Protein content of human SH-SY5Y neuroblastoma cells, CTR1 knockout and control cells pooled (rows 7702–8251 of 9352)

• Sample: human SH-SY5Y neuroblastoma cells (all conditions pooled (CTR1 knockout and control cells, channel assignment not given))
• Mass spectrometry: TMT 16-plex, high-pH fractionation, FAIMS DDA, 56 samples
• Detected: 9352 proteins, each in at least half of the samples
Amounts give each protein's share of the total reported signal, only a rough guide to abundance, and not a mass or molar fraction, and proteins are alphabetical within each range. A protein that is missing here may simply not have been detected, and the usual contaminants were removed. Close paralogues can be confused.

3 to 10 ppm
AASDH (Beta-alanine-activating enzyme); ABCB5 (ATP-binding cassette sub-family B member 5); ABHD4 ((Lyso)-N-acylphosphatidylethanolamine lipase); ABITRAM (Protein Abitram); ABLIM3 (Actin-binding LIM protein 3); ACBD7 (Acyl-CoA-binding domain-containing protein 7); ADAM23 (Disintegrin and metalloproteinase domain-containing protein 23); ADAT2 (tRNA-specific adenosine deaminase 2); ADCY3 (Adenylate cyclase type 3); ADGRL1 (Adhesion G protein-coupled receptor L1); ADPRM (Manganese-dependent ADP-ribose/CDP-alcohol diphosphatase); ADSS1 (Adenylosuccinate synthetase isozyme 1); AEBP2 (Zinc finger protein AEBP2); AFF1 (AF4/FMR2 family member 1); AIF1L (Allograft inflammatory factor 1-like); AMER1 (APC membrane recruitment protein 1); AMMECR1 (Nuclear protein AMMECR1); AMOT (Angiomotin).
AMPD3 (AMP deaminase 3); ANKRD10 (Ankyrin repeat domain-containing protein 10); ANTKMT (Adenine nucleotide translocase lysine N-methyltransferase); APBA1 (Amyloid-beta A4 precursor protein-binding family A member 1); APLF (Aprataxin and PNK-like factor); APOBEC3F (DNA dC->dU-editing enzyme APOBEC-3F); ARHGAP23 (Rho GTPase-activating protein 23); ARHGEF26 (Rho guanine nucleotide exchange factor 26); ARL13B (ADP-ribosylation factor-like protein 13B); ARMCX5 (Armadillo repeat-containing X-linked protein 5); ARNT2 (Aryl hydrocarbon receptor nuclear translocator 2); ASB13 (Ankyrin repeat and SOCS box protein 13); ASB7 (Ankyrin repeat and SOCS box protein 7); ASF1B (Histone chaperone ASF1B); ASNSD1 (Asparagine synthetase domain-containing protein 1); ASPHD2 (Aspartate beta-hydroxylase domain-containing protein 2); ATPSCKMT (ATP synthase subunit C lysine N-methyltransferase); ATRNL1 (Attractin-like protein 1).
ATXN7L2 (Ataxin-7-like protein 2); ATXN7L3 (Ataxin-7-like protein 3); AXIN1 (Axin-1); B3GALNT2 (UDP-GalNAc:beta-1,3-N-acetylgalactosaminyltransferase 2); B4GALT3 (Beta-1,4-galactosyltransferase 3); B4GAT1 (Beta-1,4-glucuronyltransferase 1); BACH1 (Transcription regulator protein BACH1); BAHD1 (Bromo adjacent homology domain-containing 1 protein); BBC3 (Bcl-2-binding component 3, isoforms 1/2); BBS5 (BBSome complex member BBS5); BCAR3 (Breast cancer anti-estrogen resistance protein 3); BCL2L2 (Bcl-2-like protein 2); BICRAL (BRD4-interacting chromatin-remodeling complex-associated protein-like); BLZF1 (Golgin-45); BRWD3 (Bromodomain and WD repeat-containing protein 3); BSCL2 (Seipin); BTBD3 (BTB/POZ domain-containing protein 3); BTBD7 (BTB/POZ domain-containing protein 7).
BTBD9 (BTB/POZ domain-containing protein 9); BTN3A2 (Butyrophilin subfamily 3 member A2); C15orf61 (Uncharacterized protein C15orf61); C16orf87 (UPF0547 protein C16orf87); C8orf76 (Uncharacterized protein C8orf76); CACNG4 (Voltage-dependent calcium channel gamma-4 subunit); CARD9 (Caspase recruitment domain-containing protein 9); CASZ1 (Zinc finger protein castor homolog 1); CAVIN2 (Caveolae-associated protein 2); CCDC61 (Centrosomal protein CCDC61); CCDC80 (Coiled-coil domain-containing protein 80); CCNE1 (G1/S-specific cyclin-E1); CCNL2 (Cyclin-L2); CDIN1 (CDAN1-interacting nuclease 1); CDKL5 (Cyclin-dependent kinase-like 5); CDKN3 (Cyclin-dependent kinase inhibitor 3); CDON (Cell adhesion molecule-related/down-regulated by oncogenes); CDT1 (DNA replication factor Cdt1).
CEBPB (CCAAT/enhancer-binding protein beta); CENATAC (Centrosomal AT-AC splicing factor); CEP295 (Centrosomal protein of 295 kDa); CEP68 (Centrosomal protein of 68 kDa); CEP95 (Centrosomal protein of 95 kDa); CHRM1 (Muscarinic acetylcholine receptor M1); CHRM3 (Muscarinic acetylcholine receptor M3); CHRNA5 (Neuronal acetylcholine receptor subunit alpha-5); CHST7 (Carbohydrate sulfotransferase 7); CIBAR1 (CBY1-interacting BAR domain-containing protein 1); CKLF (Chemokine-like factor); CLK1 (Dual specificity protein kinase CLK1); CLN8 (Protein CLN8); CMC4 (Cx9C motif-containing protein 4); COCH (Cochlin); COL6A6 (Collagen alpha-6(VI) chain); CPTP (Ceramide-1-phosphate transfer protein); CRMP1 (Dihydropyrimidinase-related protein 1).
CSPP1 (Centrosome and spindle pole-associated protein 1); CTHRC1 (Collagen triple helix repeat-containing protein 1); CUEDC1 (CUE domain-containing protein 1); CYRIA (CYFIP-related Rac1 interactor A); CYTH2 (Cytohesin-2); DCLRE1A (DNA cross-link repair 1A protein); DCLRE1B (5' exonuclease Apollo); DCN (Decorin); DDX60 (Probable ATP-dependent RNA helicase DDX60); DDX60L (Probable ATP-dependent RNA helicase DDX60-like); DEPDC1 (DEP domain-containing protein 1A); DEPDC7 (DEP domain-containing protein 7); DFFB (DNA fragmentation factor subunit beta); DGCR2 (Integral membrane protein DGCR2/IDD); DGCR6L (Protein DGCR6L); DGLUCY (D-glutamate cyclase, mitochondrial); DIPK1A (Divergent protein kinase domain 1A); DLG4 (Disks large homolog 4).
DMWD (Dystrophia myotonica WD repeat-containing protein); DNAAF4 (Dynein axonemal assembly factor 4); DNAJC18 (DnaJ homolog subfamily C member 18); DNAJC24 (DnaJ homolog subfamily C member 24); DNAJC25 (DnaJ homolog subfamily C member 25); DNALI1 (Axonemal dynein light intermediate polypeptide 1); DNM3 (Dynamin-3); DOCK10 (Dedicator of cytokinesis protein 10); DONSON (Protein downstream neighbor of Son); DPP6 (A-type potassium channel modulatory protein DPP6); DPYD (Dihydropyrimidine dehydrogenase [NADP(+)]); DSEL (Dermatan-sulfate epimerase-like protein); DTX2 (Probable E3 ubiquitin-protein ligase DTX2); DUS4L (tRNA-dihydrouridine(20a/20b) synthase [NAD(P)+]-like); DUSP19 (Dual specificity protein phosphatase 19); E2F5 (Transcription factor E2F5); EBP (3-beta-hydroxysteroid-Delta(8),Delta(7)-isomerase); ECM1 (Extracellular matrix protein 1).
EFCAB14 (EF-hand calcium-binding domain-containing protein 14); EFHC1 (EF-hand domain-containing protein 1); EFR3A (Protein EFR3 homolog A); ELF1 (ETS-related transcription factor Elf-1); ELK1 (ETS domain-containing protein Elk-1); ELOVL6 (Very long chain fatty acid elongase 6); EML2 (Echinoderm microtubule-associated protein-like 2); ENTPD6 (Ectonucleoside triphosphate diphosphohydrolase 6); ENTR1 (Endosome-associated-trafficking regulator 1); EPHX4 (Epoxide hydrolase 4); EPM2A (Laforin); ERO1B (ERO1-like protein beta); ETAA1 (Ewing's tumor-associated antigen 1); ETV4 (ETS translocation variant 4); EXOG (Nuclease EXOG, mitochondrial); EYA4 (Protein phosphatase EYA4); F2R (Proteinase-activated receptor 1); FAM111A (Serine protease FAM111A).
FAM118A (Protein FAM118A); FAM171B (Protein FAM171B); FAM234B (Protein FAM234B); FAN1 (Fanconi-associated nuclease 1); FBRS (Probable fibrosin-1); FBRSL1 (Fibrosin-1-like protein); FBXO17 (F-box only protein 17); FBXO46 (F-box only protein 46); FCHSD1 (F-BAR and double SH3 domains protein 1); FGFR1OP2 (FGFR1 oncogene partner 2); FMN2 (Formin-2); FOXN3 (Forkhead box protein N3); FRRS1 (Ferric-chelate reductase 1); FXYD6 (FXYD domain-containing ion transport regulator 6); GAL3ST3 (Galactose-3-O-sulfotransferase 3); GALNT4 (Polypeptide N-acetylgalactosaminyltransferase 4); GEMIN7 (Gem-associated protein 7); GLMP (Glycosylated lysosomal membrane protein).
GPANK1 (G patch domain and ankyrin repeat-containing protein 1); GPATCH2L (G patch domain-containing protein 2-like); GPN2 (GPN-loop GTPase 2); GPSM2 (G-protein-signaling modulator 2); GRK5 (G protein-coupled receptor kinase 5); GYG2 (Glycogenin-2); HEXIM2 (Protein HEXIM2); HGSNAT (Heparan-alpha-glucosaminide N-acetyltransferase); HMGCR (3-hydroxy-3-methylglutaryl-coenzyme A reductase); HMGXB3 (HMG domain-containing protein 3); HMOX1 (Heme oxygenase 1); HNMT (Histamine N-methyltransferase); HOMER2 (Homer protein homolog 2); HOXC10 (Homeobox protein Hox-C10); HS6ST1 (Heparan-sulfate 6-O-sulfotransferase 1); HSPA1L (Heat shock 70 kDa protein 1-like); HUNK (Hormonally up-regulated neu tumor-associated kinase); IFNAR2 (Interferon alpha/beta receptor 2).
IFT20 (Intraflagellar transport protein 20 homolog); IL6ST (Interleukin-6 receptor subunit beta); IMMP2L (Mitochondrial inner membrane protease subunit 2); INO80D (INO80 complex subunit D); INTU (Protein inturned); IPMK (Inositol polyphosphate multikinase); IPP (Actin-binding protein IPP); IPPK (Inositol-pentakisphosphate 2-kinase); ISL2 (Insulin gene enhancer protein ISL-2); JOSD2 (Josephin-2); JPH4 (Junctophilin-4); KALRN (Kalirin); KANK1 (KN motif and ankyrin repeat domain-containing protein 1); KATNIP (Katanin-interacting protein); KCT2 (Keratinocyte-associated transmembrane protein 2); KCTD20 (BTB/POZ domain-containing protein KCTD20); KCTD21 (BTB/POZ domain-containing protein KCTD21); KIAA0586 (Protein TALPID3).
KIAA0753 (Protein moonraker); KIF2B (Kinesin-like protein KIF2B); KLHDC10 (Kelch domain-containing protein 10); KLHDC8B (Kelch domain-containing protein 8B); KLHL12 (Kelch-like protein 12); KLHL14 (Kelch-like protein 14); KLHL15 (Kelch-like protein 15); KLHL5 (Kelch-like protein 5); LARP1B (La-related protein 1B); LCA5 (Lebercilin); LEPROTL1 (Leptin receptor overlapping transcript-like 1); LETMD1 (LETM1 domain-containing protein 1); LHFPL2 (LHFPL tetraspan subfamily member 2 protein); LIMS4 (LIM and senescent cell antigen-like-containing domain protein 4); LIPE (Hormone-sensitive lipase); LMO1 (Rhombotin-1); LPIN2 (Phosphatidate phosphatase LPIN2); LRP10 (Low-density lipoprotein receptor-related protein 10).
LRR1 (Leucine-rich repeat protein 1); LRRC1 (Leucine-rich repeat-containing protein 1); LRRN3 (Leucine-rich repeat neuronal protein 3); LSM11 (U7 snRNA-associated Sm-like protein LSm11); LYSMD3 (LysM and putative peptidoglycan-binding domain-containing protein 3); MAFF (Transcription factor MafF); MAML3 (Mastermind-like protein 3); MANEA (Glycoprotein endo-alpha-1,2-mannosidase); MAP3K5 (Mitogen-activated protein kinase kinase kinase 5); MAP3K6 (Mitogen-activated protein kinase kinase kinase 6); MAPK12 (Mitogen-activated protein kinase 12); MAST3 (Microtubule-associated serine/threonine-protein kinase 3); MAST4 (Microtubule-associated serine/threonine-protein kinase 4); MBLAC1 (Metallo-beta-lactamase domain-containing protein 1); MBNL3 (Muscleblind-like protein 3); MCRIP2 (MAPK regulated corepressor interacting protein 2); MEGF9 (Multiple epidermal growth factor-like domains protein 9); METAP1D (Methionine aminopeptidase 1D, mitochondrial).
METTL25B (Methyltransferase-like protein 25B); MEX3C (RNA-binding E3 ubiquitin-protein ligase MEX3C); MFHAS1 (Malignant fibrous histiocytoma-amplified sequence 1); MFSD3 (Major facilitator superfamily domain-containing protein 3); MFSD6 (Major facilitator superfamily domain-containing protein 6); MINDY1 (Ubiquitin carboxyl-terminal hydrolase MINDY-1); MINDY2 (Ubiquitin carboxyl-terminal hydrolase MINDY-2); MINDY4 (Probable ubiquitin carboxyl-terminal hydrolase MINDY-4); MITF (Microphthalmia-associated transcription factor); MLH3 (DNA mismatch repair protein Mlh3); MLKL (Mixed lineage kinase domain-like protein); MON1A (Vacuolar fusion protein MON1 homolog A); MPPED2 (Metallophosphoesterase MPPED2); MPV17L2 (Mpv17-like protein 2); MRFAP1L2 (MORF4 family associated protein 1 like 2); MROH1 (Maestro heat-like repeat-containing protein family member 1); MRS2 (Magnesium transporter MRS2 homolog, mitochondrial); MRTFA (Myocardin-related transcription factor A).
MSANTD4 (Myb/SANT-like DNA-binding domain-containing protein 4); MSMO1 (Methylsterol monooxygenase 1); MT1F (Metallothionein-1F); MTF1 (Metal regulatory transcription factor 1); MTFR2 (Mitochondrial fission regulator 2); MYO5B (Unconventional myosin-Vb); MYO5C (Unconventional myosin-Vc); NAA60 (N-alpha-acetyltransferase 60); NAA80 (N-alpha-acetyltransferase 80); NATD1 (Protein NATD1); NEGR1 (Neuronal growth regulator 1); NFKBIA (NF-kappa-B inhibitor alpha); NFYA (Nuclear transcription factor Y subunit alpha); NGFR (Tumor necrosis factor receptor superfamily member 16); NICOL1 (NELL2-interacting cell ontogeny regulator 1); NLGN2 (Neuroligin-2); NOS1AP (Carboxyl-terminal PDZ ligand of neuronal nitric oxide synthase protein); NPY (Pro-neuropeptide Y).
NR2C1 (Nuclear receptor subfamily 2 group C member 1); NRBP2 (Nuclear receptor-binding protein 2); NRP1 (Neuropilin-1); NUDT4B (Diphosphoinositol polyphosphate phosphohydrolase NUDT4B); OGFOD2 (2-oxoglutarate and iron-dependent oxygenase domain-containing protein 2); OIP5 (Protein Mis18-beta); OSBPL7 (Oxysterol-binding protein-related protein 7); OTUB2 (Ubiquitin thioesterase OTUB2); PAG1 (Phosphoprotein associated with glycosphingolipid-enriched microdomains 1); PARD6A (Partitioning defective 6 homolog alpha); PBX3 (Pre-B-cell leukemia transcription factor 3); PCDH9 (Protocadherin-9); PCDHB9 (Protocadherin beta-9); PCGF3 (Polycomb group RING finger protein 3); PCMTD2 (Protein-L-isoaspartate O-methyltransferase domain-containing protein 2); PDE8A (High affinity cAMP-specific and IBMX-insensitive 3',5'-cyclic phosphodiesterase 8A); PDIK1L (Serine/threonine-protein kinase PDIK1L); PDP2 ([Pyruvate dehydrogenase [acetyl-transferring]]-phosphatase 2, mitochondrial).
PER1 (Period circadian protein homolog 1); PEX2 (Peroxisome biogenesis factor 2); PFKFB4 (6-phosphofructo-2-kinase/fructose-2,6-bisphosphatase 4); PGK2 (Phosphoglycerate kinase 2); PHF19 (PHD finger protein 19); PHLDA3 (Pleckstrin homology-like domain family A member 3); PHLPP2 (PH domain leucine-rich repeat-containing protein phosphatase 2); PIGP (Phosphatidylinositol N-acetylglucosaminyltransferase subunit P); PLAUR (Urokinase plasminogen activator surface receptor); PLEKHF2 (Pleckstrin homology domain-containing family F member 2); PLEKHG2 (Pleckstrin homology domain-containing family G member 2); PLEKHG4B (Pleckstrin homology domain-containing family G member 4B); PLEKHJ1 (Pleckstrin homology domain-containing family J member 1); PLTP (Phospholipid transfer protein); PNKD (Probable thioesterase PNKD); PODXL2 (Podocalyxin-like protein 2); PPEF1 (Serine/threonine-protein phosphatase with EF-hands 1); PPL (Periplakin).
PPM1D (Protein phosphatase 1D); PRDM8 (PR domain zinc finger protein 8); PRKCQ (Protein kinase C theta type); PSEN2 (Presenilin-2); PSTPIP2 (Proline-serine-threonine phosphatase-interacting protein 2); PTGER2 (Prostaglandin E2 receptor EP2 subtype); PTN (Pleiotrophin); PTPN6 (Tyrosine-protein phosphatase non-receptor type 6); PTX3 (Pentraxin-related protein PTX3); PXK (PX domain-containing protein kinase-like protein); PYURF (Protein preY, mitochondrial); QSOX1 (Sulfhydryl oxidase 1); RAB38 (Ras-related protein Rab-38); RAD51B (DNA repair protein RAD51 homolog 2); RAD51D (DNA repair protein RAD51 homolog 4); RAD9A (Cell cycle checkpoint control protein RAD9A); RANGRF (Ran guanine nucleotide release factor); RAPGEF5 (Rap guanine nucleotide exchange factor 5).
RARG (Retinoic acid receptor gamma); RASSF4 (Ras association domain-containing protein 4); RBKS (Ribokinase); RCAN1 (Calcipressin-1); RELL1 (RELT-like protein 1); REV1 (DNA repair protein REV1); RFWD3 (E3 ubiquitin-protein ligase RFWD3); RGL1 (Ral guanine nucleotide dissociation stimulator-like 1); RGPD5 (RANBP2-like and GRIP domain-containing protein 5/6); RGS19 (Regulator of G-protein signaling 19); RHOBTB1 (Rho-related BTB domain-containing protein 1); RIGI (Antiviral innate immune response receptor RIG-I); RNF149 (E3 ubiquitin-protein ligase RNF149); RNF170 (E3 ubiquitin-protein ligase RNF170); RORB (Nuclear receptor ROR-beta); RPL26L1 (Ribosomal protein uL24-like); RPS27L (Ribosomal protein eS27-like); RPS6KA4 (Ribosomal protein S6 kinase alpha-4).
RTEL1 (Regulator of telomere elongation helicase 1); RUSC2 (AP-4 complex accessory subunit RUSC2); S100PBP (S100P-binding protein); SAMTOR (S-adenosylmethionine sensor upstream of mTORC1); SAYSD1 (SAYSvFN domain-containing protein 1); SCAMP5 (Secretory carrier-associated membrane protein 5); SCAND3 (SCAN domain-containing protein 3); SCG3 (Secretogranin-3); SCMH1 (Polycomb protein SCMH1); SDHAF4 (Succinate dehydrogenase assembly factor 4, mitochondrial); SEMA4G (Semaphorin-4G); SERGEF (Secretion-regulating guanine nucleotide exchange factor); SERINC3 (Serine incorporator 3); SESN3 (Sestrin-3); SETD6 (N-lysine methyltransferase SETD6); SETD9 (SET domain-containing protein 9); SEZ6L2 (Seizure 6-like protein 2); SGCB (Beta-sarcoglycan).
SGCE (Epsilon-sarcoglycan); SGSM1 (Small G protein signaling modulator 1); SH2B2 (SH2B adapter protein 2); SHB (SH2 domain-containing adapter protein B); SHF (SH2 domain-containing adapter protein F); SHOX2 (Short stature homeobox protein 2); SIGMAR1 (Sigma non-opioid intracellular receptor 1); SIRT7 (NAD-dependent protein deacetylase sirtuin-7); SIVA1 (Apoptosis regulatory protein Siva); SLC19A1 (Reduced folate transporter); SLC22A17 (Solute carrier family 22 member 17); SLC25A36 (Solute carrier family 25 member 36); SLC25A53 (Solute carrier family 25 member 53); SLC26A11 (Sodium-independent sulfate anion transporter); SLC26A6 (Solute carrier family 26 member 6); SLC29A3 (Equilibrative nucleoside transporter 3); SLC31A1 (High affinity copper uptake protein 1); SLC35C2 (Solute carrier family 35 member C2).
SLC39A1 (Zinc transporter ZIP1); SLC39A11 (Zinc transporter ZIP11); SLC41A2 (Solute carrier family 41 member 2); SLC7A6 (Y+L amino acid transporter 2); SLC8A3 (Sodium/calcium exchanger 3); SLC9A1 (Sodium/hydrogen exchanger 1); SLC9A6 (Sodium/hydrogen exchanger 6); SLF2 (SMC5-SMC6 complex localization factor protein 2); SMIM13 (Small integral membrane protein 13); SNRNP48 (U11/U12 small nuclear ribonucleoprotein 48 kDa protein); SNX16 (Sorting nexin-16); SOX12 (Transcription factor SOX-12); SOX2 (Transcription factor SOX-2); SPA17 (Sperm surface protein Sp17); SPATA2L (Spermatogenesis-associated protein 2-like protein); SPIN4 (Spindlin-4); SPOP (Speckle-type POZ protein); SPPL2A (Signal peptide peptidase-like 2A).
SPRY2 (Protein sprouty homolog 2); SPRYD3 (SPRY domain-containing protein 3); SQOR (Sulfide:quinone oxidoreductase, mitochondrial); SSBP2 (Single-stranded DNA-binding protein 2); SSBP4 (Single-stranded DNA-binding protein 4); SSTR2 (Somatostatin receptor type 2); STK35 (Serine/threonine-protein kinase 35); STK36 (Serine/threonine-protein kinase 36); SULT1C4 (Sulfotransferase 1C4); TAF11 (Transcription initiation factor TFIID subunit 11); TAF13 (Transcription initiation factor TFIID subunit 13); TAF1D (TATA box-binding protein-associated factor RNA polymerase I subunit D); TAPBP (Tapasin); TASP1 (Threonine aspartase 1); TATDN2 (3'-5' RNA nuclease TATDN2); TBC1D19 (TBC1 domain family member 19); TBC1D2 (TBC1 domain family member 2A); TBC1D22B (TBC1 domain family member 22B).
TBKBP1 (TANK-binding kinase 1-binding protein 1); TCTN2 (Tectonic-2); TEDC1 (Tubulin epsilon and delta complex protein 1); TENT2 (Poly(A) RNA polymerase GLD2); TGM2 (Protein-glutamine gamma-glutamyltransferase 2); TIAM2 (Rho guanine nucleotide exchange factor TIAM2); TIMM22 (Mitochondrial import inner membrane translocase subunit Tim22); TIMP1 (Metalloproteinase inhibitor 1); TINF2 (TERF1-interacting nuclear factor 2); TK2 (Thymidine kinase 2, mitochondrial); TLCD4 (TLC domain-containing protein 4); TLNRD1 (Talin rod domain-containing protein 1); TLX3 (T-cell leukemia homeobox protein 3); TM7SF3 (Transmembrane 7 superfamily member 3); TMCC3 (Transmembrane and coiled-coil domain protein 3); TMEM102 (Transmembrane protein 102); TMEM104 (Transmembrane protein 104); TMEM120B (Transmembrane protein 120B).
TMEM129 (E3 ubiquitin-protein ligase TM129); TMEM143 (Transmembrane protein 143); TMEM184C (Transmembrane protein 184C); TMEM260 (Protein O-mannosyl-transferase TMEM260); TMEM41A (Transmembrane protein 41A); TMEM51 (Transmembrane protein 51); TMEM59 (Transmembrane protein 59); TNK2 (Activated CDC42 kinase 1); TOMM40L (Mitochondrial import receptor subunit TOM40B); TPRN (Taperin); TRIM4 (E3 ubiquitin-protein ligase TRIM4); TRIM68 (E3 ubiquitin-protein ligase TRIM68); TRIM9 (E3 ubiquitin-protein ligase TRIM9); TRMT2B (tRNA (uracil-5-)-methyltransferase homolog B); TSHZ1 (Teashirt homolog 1); TSPAN3 (Tetraspanin-3); TTLL1 (Polyglutamylase complex subunit TTLL1); TTLL4 (Tubulin monoglutamylase TTLL4).
TULP4 (Tubby-related protein 4); UBE2W (Ubiquitin-conjugating enzyme E2 W); UBXN2A (UBX domain-containing protein 2A); UBXN8 (UBX domain-containing protein 8); USP35 (Ubiquitin carboxyl-terminal hydrolase 35); UTRN (Utrophin); VHL (von Hippel-Lindau disease tumor suppressor); VMP1 (Vacuole membrane protein 1); WDR25 (WD repeat-containing protein 25); WIPI1 (WD repeat domain phosphoinositide-interacting protein 1); XYLT2 (Xylosyltransferase 2); YIF1A (Protein YIF1A); ZBTB12 (Zinc finger and BTB domain-containing protein 12); ZBTB18 (Zinc finger and BTB domain-containing protein 18); ZBTB20 (Zinc finger and BTB domain-containing protein 20); ZBTB5 (Zinc finger and BTB domain-containing protein 5); ZBTB9 (Zinc finger and BTB domain-containing protein 9); ZDHHC20 (Palmitoyltransferase ZDHHC20).
ZDHHC21 (Palmitoyltransferase ZDHHC21); ZFAND1 (AN1-type zinc finger protein 1); ZFHX2 (Zinc finger homeobox protein 2); ZFP30 (Zinc finger protein 30 homolog); ZHX2 (Zinc fingers and homeoboxes protein 2); ZMAT5 (Zinc finger matrin-type protein 5); ZNF134 (Zinc finger protein 134); ZNF136 (Zinc finger protein 136); ZNF16 (Zinc finger protein 16); ZNF260 (Zinc finger protein 260); ZNF268 (Zinc finger protein 268); ZNF286A (Zinc finger protein 286A); ZNF3 (Zinc finger protein 3); ZNF335 (Zinc finger protein 335); ZNF358 (Zinc finger protein 358); ZNF408 (Zinc finger protein 408); ZNF436 (Zinc finger protein 436); ZNF444 (Zinc finger protein 444).
ZNF45 (Zinc finger protein 45); ZNF483 (Zinc finger protein 483); ZNF511 (Zinc finger protein 511); ZNF518A (Zinc finger protein 518A); ZNF526 (Zinc finger protein 526); ZNF566 (Zinc finger protein 566); ZNF597 (Zinc finger protein 597); ZNF616 (Zinc finger protein 616); ZNF639 (Zinc finger protein 639); ZNF654 (Zinc finger protein 654); ZNF669 (Zinc finger protein 669); ZNF709 (Zinc finger protein 709); ZNF808 (Zinc finger protein 808); ZNF813 (Zinc finger protein 813); ZNRF1 (E3 ubiquitin-protein ligase ZNRF1); ZSCAN25 (Zinc finger and SCAN domain-containing protein 25); ZSWIM9 (Uncharacterized protein ZSWIM9).

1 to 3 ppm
C1orf216 (UPF0500 protein C1orf216); C4A (Complement C4-A); C8orf88 (Uncharacterized protein C8orf88); CELSR3 (Cadherin EGF LAG seven-pass G-type receptor 3); CHTF8 (Chromosome transmission fidelity protein 8 homolog); CLIC5 (Chloride intracellular channel protein 5); DENND11 (DENN domain-containing protein 11); EIF4E3 (Eukaryotic translation initiation factor 4E type 3); EOLA2 (Protein EOLA2); FRS2 (Fibroblast growth factor receptor substrate 2); GAL (Galanin peptides); HPS4 (BLOC-3 complex member HPS4); ITGA9 (Integrin alpha-9); JRKL (Jerky protein homolog-like); KCNT2 (Potassium channel subfamily T member 2); MEF2A (Myocyte-specific enhancer factor 2A); MOSPD3 (Motile sperm domain-containing protein 3); MRAS (Ras-related protein M-Ras); NCR3LG1 (Natural cytotoxicity triggering receptor 3 ligand 1); PCSK7 (Proprotein convertase subtilisin/kexin type 7); PDE10A (cAMP and cAMP-inhibited cGMP 3',5'-cyclic phosphodiesterase 10A); PIGM (GPI alpha-1,4-mannosyltransferase I, catalytic subunit); PROCR (Endothelial protein C receptor); PRTFDC1 (Phosphoribosyltransferase domain-containing protein 1); PTPN14 (Tyrosine-protein phosphatase non-receptor type 14); RAB6C (Ras-related protein Rab-6C); RASA3 (Ras GTPase-activating protein 3).
RASSF1 (Ras association domain-containing protein 1); SDHAF2 (Succinate dehydrogenase assembly factor 2, mitochondrial); SEMA4B (Semaphorin-4B); SERPINE2 (Glia-derived nexin); SFT2D2 (Vesicle transport protein SFT2B); SLC35G2 (Solute carrier family 35 member G2); SNTA1 (Alpha-1-syntrophin); SUSD1 (Sushi domain-containing protein 1); TBC1D12 (TBC1 domain family member 12); TMEM128 (Transmembrane protein 128); TNFAIP8L1 (Tumor necrosis factor alpha-induced protein 8-like protein 1); TPM2 (Tropomyosin beta chain); TRIM67 (Tripartite motif-containing protein 67); TSHZ3 (Teashirt homolog 3); TTC31 (Tetratricopeptide repeat protein 31); ZMYM6 (Zinc finger MYM-type protein 6); ZNF142 (Zinc finger protein 142); ZNF182 (Zinc finger protein 182); ZNF202 (Zinc finger protein 202); ZNF410 (Zinc finger protein 410).